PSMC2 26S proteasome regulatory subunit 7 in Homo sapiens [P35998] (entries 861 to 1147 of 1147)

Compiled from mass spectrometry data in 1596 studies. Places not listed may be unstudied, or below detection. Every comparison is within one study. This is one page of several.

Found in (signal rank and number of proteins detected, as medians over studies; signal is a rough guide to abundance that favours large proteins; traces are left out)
epiretinal membrane  rank 780 of 1200 (1 study)
3D intestinal model (Homo sapiens with Entamoeba histolytica)  rank 810 of 1200 (1 study)
adrenal medulla  rank 1200 of 2400 (1 study)
spleen  rank 1300 of 3200 (1 study)
occipital cortex  rank 1500 of 3800 (1 study)
motor cortex  rank 1300 of 3000 (1 study)
chorionic villi  rank 950 of 1500 (1 study)
gastric tumor tissue immune cells  rank 990 of 1600 (1 study)
intracellular in epithelial cells (Pseudomonas aeruginosa with Homo sapiens)  rank 1600 of 4200 (1 study)
sputum  rank 1200 of 2200 (2 studies, 1100 to 1200)
cultured adipocytes  rank 1900 of 6000 (1 study)
carotid artery  rank 1200 of 2200 (1 study)
terminal ileum  rank 970 of 1500 (1 study)
blood serum  rank 910 of 1300 (1 study)
trigeminal ganglion  rank 1200 of 2300 (1 study)
ocular surface  rank 1000 of 1600 (1 study)
parietal cortex  rank 1600 of 3700 (1 study)
B cells  rank 1400 of 2900 (3 studies, 680 to 1500)
cerebellum  rank 1600 of 3700 (5 studies, 1200 to 1800)
myocardium  rank 1400 of 2800 (1 study)
low-grade serous ovarian cancer cells  rank 1600 of 3400 (1 study)
oral squamous cell carcinoma tissue  rank 1200 of 1700 (1 study)
thyroid  rank 1300 of 1900 (3 studies, 1200 to 1400)
bile duct  rank 2000 of 4600 (1 study)
temporal artery  rank 1900 of 4200 (1 study)
CHP-212 cells  rank 1300 of 1900 (1 study)
anus  rank 1600 of 2600 (1 study)
appendix  rank 1400 of 2000 (1 study)
occipital artery  rank 2100 of 4200 (1 study)
medulla oblongata  rank 1800 of 2900 (1 study)
NUGC-4 cells  rank 1600 of 2300 (1 study)

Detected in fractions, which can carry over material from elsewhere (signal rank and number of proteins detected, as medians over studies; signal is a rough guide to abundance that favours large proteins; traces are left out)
primary NK cells, extracellular vesicles  rank 88 of 1700 (1 study)
red blood cells, membranes  rank 86 of 1100 (1 study)
fibroblasts, cytosol (Homo sapiens with Murine respirovirus)  rank 210 of 5900 (1 study)
fibroblasts, cytosol  rank 210 of 6100 (1 study)
K562 cells, NP-40-soluble fraction  rank 210 of 5400 (1 study)
melanoma cells, 40S ribosomal subunits  rank 61 of 460 (1 study)
LNCaP cells, extracellular vesicles  rank 180 of 3800 (1 study)
iPSC-derived cortical neurons, insoluble fraction  rank 180 of 3200 (1 study)
IMR-90 cells, soluble fraction  rank 270 of 7100 (1 study)
HEK293T cells, microsomes  rank 270 of 6400 (1 study)
MIA PaCa-2 cells, membranes  rank 160 of 2300 (1 study)
Expi293F cells, extracellular vesicles  rank 200 of 2900 (1 study)
Huh7 cells, culture medium  rank 140 of 1400 (1 study)
DiFi cells, extracellular nanoparticles  rank 140 of 1300 (1 study)
HEK293 cells, soluble fraction  rank 250 of 4300 (1 study)
HCT116 cells, cytoplasm  rank 210 of 3000 (2 studies, 160 to 260)
PC-3 cells, extracellular vesicles  rank 240 of 3600 (1 study)
breast adipose tissue, extracellular vesicles  rank 200 of 2300 (1 study)
DOK cells, migrasomes  rank 200 of 2300 (1 study)
pancreatic cancer cell lines, culture medium  rank 270 of 4100 (1 study)
breast fibroblasts, extracellular vesicles  rank 150 of 1100 (1 study)
colorectal cancer cell lines, culture medium  rank 290 of 4100 (1 study)
MIHA cells, extracellular vesicles  rank 190 of 1800 (1 study)
MCF-7 cells, extracellular vesicles  rank 230 of 2400 (2 studies, 190 to 260)
MT-2 cells, culture medium (Homo sapiens with human T-lymphotropic virus 1)  rank 130 of 830 (1 study)
engineered vascular tissue, ECM-enriched extract (guanidine)  rank 410 of 7800 (1 study)
HIPEC cells, extracellular vesicles (Homo sapiens with Human betaherpesvirus 5)  rank 230 of 2300 (1 study)
HEK293F cells, cytosol  rank 270 of 2900 (1 study)
IMR-90 cells, insoluble fraction  rank 430 of 7300 (1 study)
lung cancer cell lines, culture medium  rank 320 of 4100 (1 study)
brain microvascular endothelial cells, extracellular vesicles (Homo sapiens with Escherichia coli)  rank 180 of 1200 (1 study)
MDA-MB-231 cells, cytosol  rank 330 of 4200 (1 study)
HCT116 cells, extracellular vesicles  rank 220 of 1800 (1 study)
HCT116 cells, nucleus  rank 280 of 2900 (2 studies, 190 to 360)
MDA-MB-231 cells, nucleus  rank 350 of 4600 (1 study)
cancer-associated fibroblasts, culture medium  rank 330 of 4100 (1 study)
HEK293 cells, cytosol  rank 310 of 3500 (1 study)
NCI-H358 cells in decellularized lung scaffold, extracellular matrix extract (Homo sapiens with Rattus norvegicus)  rank 290 of 3000 (1 study)
BEAS-2B cells, cytoplasm  rank 330 of 3800 (1 study)
brain microvascular endothelial cells, extracellular vesicles  rank 260 of 2200 (2 studies, 160 to 360)
virions (Zaire ebolavirus with Homo sapiens)  rank 320 of 3300 (1 study)
LAPC-4 cells, extracellular vesicles  rank 420 of 5600 (1 study)
vascular smooth muscle cells, extracellular vesicles  rank 270 of 2300 (2 studies, 140 to 400)
foreskin fibroblasts, nucleus  rank 370 of 4500 (1 study)
SW480 cells, extracellular vesicles  rank 260 of 2000 (1 study)
MDA-MB-231 cells, membranes  rank 380 of 4300 (1 study)
naive pluripotent stem cells, chromatin  rank 440 of 5600 (1 study)
BLaER1 cells, chromatin  rank 410 of 4800 (1 study)
OE21 cells, culture medium  rank 210 of 1200 (1 study)
K562 cells, lysosomal insoluble fraction  rank 370 of 3600 (1 study)
MDA-MB-231 cells, sheddome supernatant  rank 280 of 2100 (1 study)
HEK293T cells, extracellular vesicles  rank 300 of 2300 (4 studies, 160 to 500)
Huh7 cells, cytoplasm  rank 470 of 5700 (1 study)
U2OS cells, SDS-insoluble fraction  rank 200 of 1000 (1 study)
HIPEC cells, extracellular vesicles  rank 300 of 2200 (1 study)
U937 cells, culture medium  rank 290 of 2100 (1 study)
A549 cells, culture medium  rank 240 of 1400 (1 study)
H1299 cells, nuclear inclusions  rank 370 of 3300 (1 study)
engineered vascular tissue, soluble extract  rank 590 of 8100 (1 study)
MCF7 cells, cytosol  rank 190 of 810 (1 study)
fetal cortex cerebroids, soluble ECM fraction  rank 350 of 2800 (1 study)
Jurkat cells, extracellular vesicles  rank 370 of 3100 (2 studies, 350 to 380)
SK-OV-3 cells, extracellular vesicles  rank 230 of 1200 (1 study)
C-33 A cells, cytoplasm  rank 320 of 2300 (1 study)
HEK293T cells, REEP5-positive ER membrane vesicles  rank 410 of 3700 (1 study)
T-47D cells, extracellular vesicles  rank 180 of 690 (1 study)
MHCC97L cells, extracellular vesicles  rank 260 of 1500 (1 study)
virions (Human betaherpesvirus 5 with Homo sapiens)  rank 340 of 2300 (2 studies, 280 to 400)
16HBE14o- cells, microvesicles  rank 440 of 3800 (1 study)
trophectoderm stem cells, nanovesicles  rank 320 of 2100 (1 study)
HEK293T cells, FUS droplets  rank 340 of 2400 (1 study)
kidney organoids, cellular fraction  rank 450 of 4100 (1 study)
MDA-MB-468 cells, culture medium  rank 360 of 2400 (1 study)
iPSC-derived astrocytes, extracellular vesicles (Homo sapiens with JC polyomavirus)  rank 440 of 3600 (1 study)
HEK293F cells, cytoplasm  rank 560 of 5700 (1 study)
U2OS cells, nucleus  rank 420 of 3100 (1 study)
kidney organoids, extracellular matrix  rank 450 of 3500 (1 study)
MDA-MB-231 cells, culture medium  rank 410 of 2800 (2 studies, 360 to 450)
cerebral cortex, synaptoneurosomes  rank 560 of 5400 (1 study)
MDA-MB-231 cells, extracellular vesicles  rank 340 of 1900 (3 studies, 290 to 440)
LoVo cells, extracellular vesicles  rank 340 of 2000 (1 study)
cancer-associated myofibroblasts, culture medium  rank 250 of 1000 (1 study)
fetal cortex cerebroids, cellular CHAPS-soluble fraction  rank 410 of 2700 (1 study)
HBEC34-KT cells, culture medium  rank 560 of 5000 (1 study)
MHCCLM3 cells, extracellular vesicles  rank 310 of 1500 (1 study)
BxPC-3 cells, extracellular vesicles (Homo sapiens with Rattus norvegicus)  rank 250 of 960 (1 study)
SUIT-2 cells, culture medium  rank 360 of 1900 (1 study)
SU-DHL-5 cells, chromatin  rank 480 of 3400 (1 study)
MOLM-14 cells, extracellular vesicles  rank 440 of 2800 (1 study)
HEK293 cells, polysome fractions 9-10  rank 450 of 2900 (1 study)
AGS cells, extracellular vesicles  rank 320 of 1400 (1 study)
AGS cells, extracellular vesicles (Homo sapiens with Helicobacter pylori)  rank 340 of 1600 (1 study)
AMO-1 cells, cell surface  rank 440 of 2600 (3 studies, 410 to 560)
PC-3 cells, membranes  rank 580 of 4600 (1 study)
iPSC-derived astrocytes, extracellular vesicles  rank 520 of 3600 (1 study)
K562 cells, extracellular vesicles  rank 360 of 1700 (2 studies, 240 to 480)
COLO 205 cells, extracellular vesicles  rank 400 of 2100 (1 study)
fibroblasts, nucleus  rank 720 of 6600 (1 study)
T128 cells, cell surface  rank 470 of 2800 (1 study)
AC16 cells, extracellular vesicles  rank 410 of 2000 (1 study)
KE-37 cells, centrosomes  rank 510 of 3000 (1 study)
L363 cells, cell surface  rank 510 of 3000 (1 study)
iPSC-derived motor neurons, synaptosomes  rank 540 of 3300 (1 study)
pancreatic stellate cells, culture medium  rank 430 of 2100 (1 study)
HT-1197 cells, amyloid fraction  rank 360 of 1500 (1 study)
brain white matter, myelin  rank 640 of 4600 (1 study)
A549 cells, early endosomes (Homo sapiens with Influenza A virus)  rank 820 of 7400 (1 study)
fibroblasts, nucleus (Homo sapiens with Murine respirovirus)  rank 780 of 6600 (1 study)
A549 cells, late endosomes (Homo sapiens with Influenza A virus)  rank 820 of 7200 (1 study)
foreskin fibroblasts, cytoplasm  rank 740 of 5900 (1 study)
HCT116 cells, membranes  rank 540 of 3100 (2 studies, 310 to 770)
seminal plasma, extracellular vesicles  rank 460 of 2200 (1 study)
16HBE14o- cells, microvesicles (Homo sapiens with Mycobacteroides abscessus)  rank 660 of 4500 (1 study)
RKO cells, culture medium  rank 460 of 2200 (1 study)
MIA PaCa-2 cells, culture medium  rank 500 of 2600 (2 studies)
blood serum, depleted of abundant proteins  rank 340 of 1200 (1 study)
Caco-2 cells, extracellular vesicles  rank 410 of 1700 (1 study)
brain microvascular endothelial cells, culture medium  rank 410 of 1700 (1 study)
nasal epithelial cells, mucus  rank 640 of 4000 (1 study)
bronchial epithelial cells, mucus  rank 640 of 4000 (1 study)
PANC-1 cells, extracellular vesicles  rank 540 of 2500 (1 study)
trophectoderm stem cells, extracellular vesicles  rank 510 of 2300 (1 study)
HUVEC, extracellular matrix deposit  rank 440 of 1700 (1 study)
MEG-01 cells, secretome  rank 520 of 2300 (1 study)
BV-173 cells, cell surface  rank 540 of 2500 (1 study)
fetal cortex cerebroids, insoluble extracellular matrix fraction  rank 540 of 2500 (1 study)
liver, microsomes  rank 670 of 3800 (1 study)
SHEP21N cells, membranes  rank 620 of 3200 (1 study)
SiHa cells, cytoplasm  rank 510 of 2200 (1 study)
fibroblasts, organelles (Homo sapiens with Murine respirovirus)  rank 910 of 6700 (1 study)
ASC52telo cells, extracellular vesicles  rank 680 of 3700 (1 study)
fibroblasts, organelles  rank 920 of 6700 (1 study)
BEL-1 cells, cell surface  rank 550 of 2300 (1 study)
BxPC-3 cells, culture medium  rank 590 of 2600 (1 study)
Caco-2 cells, culture medium  rank 540 of 2200 (1 study)
RPMI 8226 cells, cell surface  rank 590 of 2600 (2 studies, 520 to 670)
HUVEC, culture medium  rank 670 of 3100 (1 study)
THP-1 cells, culture medium  rank 530 of 2000 (1 study)
MDS-L cells, nucleus  rank 600 of 2400 (1 study)
myotubes, culture medium  rank 600 of 2500 (1 study)
stomach, ultrafiltrate below 10 kDa  rank 500 of 1700 (1 study)
iPSC-derived cardiac fibroblast matrix, decellularized extracellular matrix  rank 930 of 5700 (1 study)
MM.1S cells, cell surface  rank 660 of 2900 (1 study)
HEK293 cells, culture medium  rank 620 of 2500 (1 study)
retinal pigment epithelium, mitochondria-enriched fraction  rank 800 of 4100 (1 study)
KG-1a cells, SMA-resistant membranes  rank 650 of 2700 (1 study)
HCT116 cells, culture medium  rank 620 of 2400 (2 studies, 610 to 620)
MIA PaCa-2 cells, soluble fraction  rank 560 of 2000 (1 study)
KOPN-8 cells, cell surface  rank 590 of 2100 (1 study)
ARH-77 cells, cell surface  rank 640 of 2500 (1 study)
HT-29 cells, extracellular vesicles  rank 620 of 2300 (1 study)
glioblastoma cells, culture medium  rank 640 of 2400 (1 study)
U2OS cells, mitochondria-enriched membranes  rank 820 of 3900 (1 study)
rhabdomyosarcoma cells, membranes  rank 890 of 4500 (1 study)
angular gyrus, sarkosyl-insoluble fraction  rank 1200 of 7500 (1 study)
apoptotic bodies, extracellular vesicles  rank 640 of 2200 (1 study)
EBV B lymphoblastoid cells, cell surface  rank 700 of 2700 (1 study)
HEK293T cells, lysosomes  rank 690 of 2600 (1 study)
HNSCC cell lines, culture medium  rank 740 of 3000 (1 study)
fibroblasts, mitochondria  rank 660 of 2300 (1 study)
RS4;11 cells, cell surface  rank 700 of 2600 (1 study)
brain, sarkosyl-insoluble fraction  rank 680 of 2500 (1 study)
PANC-1 cells, culture medium  rank 730 of 2800 (1 study)
NGP cells, plasma membrane  rank 1000 of 5500 (1 study)
white matter, extracellular vesicles  rank 850 of 3500 (1 study)
SW480 cells, culture medium  rank 880 of 3700 (2 studies, 540 to 1200)
iPSC-derived astrocytes, culture medium  rank 830 of 3100 (1 study)
neuroblastoma xenograft, plasma membrane  rank 970 of 4300 (1 study)
HEK293F cells, nucleus  rank 1100 of 5100 (1 study)
BEAS-2B cells, nucleus  rank 900 of 3600 (1 study)
PNT2 cells, membranes  rank 830 of 3000 (1 study)
HEK293 cells, nucleoplasm  rank 880 of 3400 (1 study)
angular gyrus, Sarkosyl-soluble fraction  rank 960 of 4000 (1 study)
spinal cord, synaptoneurosomes  rank 1200 of 5500 (1 study)
RPE1 cells, chromatin  rank 1100 of 4600 (1 study)
SH-SY5Y cells, plasma membrane  rank 1100 of 4600 (1 study)
NBL-S cells, plasma membrane  rank 1100 of 4800 (1 study)
cerebral cortex, microvessels  rank 1300 of 6100 (1 study)
hippocampus, lysis buffer extract  rank 1100 of 4300 (1 study)
metastatic melanoma tissue, extracellular vesicles  rank 1400 of 6000 (1 study)
K562 cells, lysosomes  rank 1100 of 3700 (1 study)
NB-EBC1 cells, plasma membrane  rank 1300 of 5000 (1 study)
retina, RIPA buffer extract  rank 1200 of 4600 (1 study)
NLF cells, plasma membrane  rank 1200 of 4300 (1 study)
glioblastoma cells, mitochondria-associated membranes  rank 1700 of 7500 (1 study)
retina, lysis buffer extract  rank 1300 of 4400 (1 study)
LS1034 cells, culture medium  rank 1500 of 5700 (1 study)

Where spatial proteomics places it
proteasome  U2OS cells, Flp-In 293 cells, HEK293 cells, iPSC-CMs, CFBE41o- cells, A549 cells

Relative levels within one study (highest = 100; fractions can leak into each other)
HBMEC/ciB cells plasma membrane 100, HBMEC/ciB cells crude membranes 80, hCMEC/D3 cells crude membranes 54, hCMEC/D3 cells plasma membrane 48
RKO cells 100, induced pluripotent stem cells 58, HT-29 cells 49
UT-7 cells 100, HEL92.1.7 cells 95, SD-1 cells 95, MM6 cells 94, down to ME-1 cells 44
PNT2 cells membranes 100, SK-BR-3 cells membranes 99, Caco-2 cells membranes 27
fractions of trophectoderm stem cells: whole 100, nanovesicles 54, extracellular vesicles 49
A431 cells 100, NCI-H2030 cells 73, NCI-H1975 cells 71, BLM cells 69, down to SK-MEL-2 cells 49
SW1990 cells 100, AsPC-1 cells 83, MIA PaCa-2 cells 64, HPAC cells 60, down to PANC-1 cells 46
GIN31 cells 100, GIN8 cells 68, astrocytes 42, GIN28 cells 38
PANC-1 cells 100, PANC-1 and stellate cell co-culture 91, pancreatic stellate cells 14
CaOV3 cells 100, NIH:OVCAR-3 cells 78, JHOC-5 cells 74, ES-2 cells 67, down to KURAMOCHI cells 44
fractions of neural stem cells: cytosol 100, whole 84, nucleus 28
fractions of MDA-MB-231 cells: small extracellular vesicles 100, blebbisomes 38, motile vesicles 28, large extracellular vesicles 16

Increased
PeS-9 (4 µM, 48 h) vs DMSO vehicle, in human 22Rv1 prostate cancer cells: 1.7x (n=3)
EBV infection (4 days) vs uninfected, in primary B cells isolated from human peripheral blood and cultured: 1.3x (n=3)
EBV infection (28 days) vs uninfected, in primary B cells isolated from human peripheral blood and cultured: 1.3x (n=3)
TNT10 nanotube surface vs untreated titanium scaffold, in human bone marrow mesenchymal stem cells (hBMSCs) cultured on porous Ti-6Al-4V scaffolds for 24 h: 2.2x (n=3)
SARS-CoV-2 infection (24 h) vs mock, in human Calu-3 cells: 1.5x (n=3)
V8 protease (24 h) vs vehicle control, in culture medium of human HaCaT keratinocytes: 2.2x (n=5)
heat shock vs control, in crude chromatin fraction of human HEK293 cells: 4.6x (n=3)
heat shock followed by recovery vs control, in crude chromatin fraction of human HEK293 cells: 3.9x (n=3)
Httex1 72Q vs Httex1 16Q, in urea-soluble insoluble fraction of human HEK293 cells transfected with huntingtin exon 1 constructs: 6.6x (n=3)
Httex1 72Q-GFP vs GFP alone, in urea-soluble insoluble fraction of human HEK293 cells transfected with huntingtin exon 1 constructs: 14x (n=3)
MG132 vs untreated, in wild type, in mitochondria isolated from human HEK293 cells: 2.3x (n=3)
GTPBP8 knockout vs wild type, in mitochondria isolated from human HEK293 cells: 2.3x (n=3)
MG132 vs DMSO in complete medium, in human HEK293T cells: 2.5x (n=4)
MG132 vs DMSO in cysteine-free medium, in human HEK293T cells: 1.7x (n=4)
LYSET knockout vs wild type, in lysosomes purified from human HEK293T cells: 1.9x (n=3)
25 µM mitragynine (24 h) vs DMSO vehicle, in human HT-29 colorectal adenocarcinoma cells: 1.8x (n=5)
day 7 vs day 0 of differentiation, in human imBMEP-A immortalized bone marrow erythroid progenitor cells: 1.9x (n=8)
hepatocellular carcinoma vs intrahepatic cholangiocarcinoma on normal liver, in fresh-frozen tumour tissue from patients with liver or bile duct cancers: 1.8x (n=6)
lung adenocarcinoma vs matched adjacent normal lung, in surgically resected lung tissue from lung adenocarcinoma patients: 3x (n=22)
FGF2 (24 h) vs control, in human MCF-7 breast cancer cells: 1.8x (n=3)
FGF4 (24 h) vs control, in human MCF-7 breast cancer cells: 1.9x (n=3)
CPYPP (10 µM, 24 h) vs untreated, in human MDA-MB-435 cells: 1.7x (n=2)
olaparib vs DMSO, both ARH3 knockout with 90 min H2O2, in chromatin fraction of human U2OS ARH3 knockout cells: 1.5x (n=4)
stage T1 grade 2-3 vs stage Ta grade 1 tumours, in urothelial bladder cancer tissue from patients: 2.1x (n=6)

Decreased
severe calcific aortic stenosis vs non-stenotic controls, in aortic valve tissue from human patients: 2.4x (n=9)
STM METTL3 inhibitor vs DMSO, in secreted proteins in conditioned medium of cultured human cells: 1.9x (n=4)
STM METTL3 inhibitor vs DMSO, in cultured human cells: 1.4x (n=4)
day 11 of differentiation vs day 0 iPSCs, in human Ff-I01 iPSCs differentiated into hepatocyte-like cells in 2D culture: 1.4x (n=3)
day 13 of differentiation vs day 0 iPSCs, in human Ff-I01 iPSCs differentiated into hepatocyte-like cells in 2D culture: 1.6x (n=3)
day 17 of differentiation vs day 0 iPSCs, in human Ff-I01 iPSCs differentiated into hepatocyte-like cells in 2D culture: 1.9x (n=2)
day 21 of differentiation vs day 0 iPSCs, in human Ff-I01 iPSCs differentiated into hepatocyte-like cells in 2D culture: 1.3x (n=3)
SW620 vs SW480 cells, in human SW620 colorectal adenocarcinoma cells vs human SW480 colorectal adenocarcinoma cells: 1.3x (n=3)
TNF plus cycloheximide (4 h) vs before treatment, in culture supernatant of human THP-1 cells: 1.9x (n=4)
TNF plus cycloheximide (24 h) vs before treatment, in culture supernatant of human THP-1 cells: 5x (n=4)

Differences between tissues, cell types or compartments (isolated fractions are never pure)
nucleus vs cytosol, resting cells, in Homo sapiens CD4+ T cells: 2.8x lower (n=3)
membrane/organelle fraction vs cytosol, resting cells, in Homo sapiens CD4+ T cells: 1.9x lower (n=3)
nucleus vs cytoplasm in mock-infected cells, in Homo sapiens cultured cells: 4.2x lower (n=4)
supermeres vs extracellular vesicle pellet, 2D culture, in conditioned medium of human DiFi colorectal cancer cells: 37x lower (n=3)
supermeres vs extracellular vesicle pellet, 3D culture, in conditioned medium of human DiFi colorectal cancer cells: quantified only in EV pellet 3D (n=3)
nuclear vs cytoplasmic fraction, mock-infected, in Homo sapiens foreskin fibroblasts: 2.8x higher (n=3)
HBMEC/ciB vs hCMEC/D3 plasma membrane, in Homo sapiens plasma membrane: 2.1x higher (n=3)
nuclear fraction vs cytoplasmic fraction, in Homo sapiens HEK293F cells: 1.9x lower (n=4)
microsomes vs cell lysate, in human HEK293T cells expressing cleavable epitope-tagged REEP5: 1.5x higher (n=3)
microsomes vs cell lysate, in human HEK293T cells expressing cleavable epitope-tagged SEC61b: 1.5x higher (n=3)
HUVECs vs iPSCs, in Homo sapiens: 1.5x higher (n=3)
KURAMOCHI vs NIHOVCAR3 cells, in Homo sapiens: 1.8x lower (n=6)
KURAMOCHI vs CAOV3 cells, in Homo sapiens: 2.3x lower (n=6)
blood vessels vs alveoli, in laser-microdissected formalin-fixed paraffin-embedded lung sections from people with idiopathic pulmonary fibrosis: 2x higher (n=3)
MoVes vs small EVs, in extracellular vesicles from human MDA-MB-231 breast cancer cells: 3.4x lower (n=3)
nucleus vs whole cell input, in human neural stem cells: 2.9x lower (n=4)
nucleus vs cytosol, in human neural stem cells: 3.6x lower (n=4)
RKO cells vs iPSCs, in Homo sapiens: 1.7x higher (n=3)
skull vs pelvis, in Homo sapiens: 1.5x higher (n=15)
small extracellular vesicles vs cell lysate, in human SW480 colorectal cancer cells: 1.7x lower (n=3)
large extracellular vesicles vs cell lysate, in human SW480 colorectal cancer cells: 2.2x lower (n=3)
extracellular vesicles vs whole cell lysate, in Homo sapiens trophectoderm stem cells: 1.9x lower (n=6)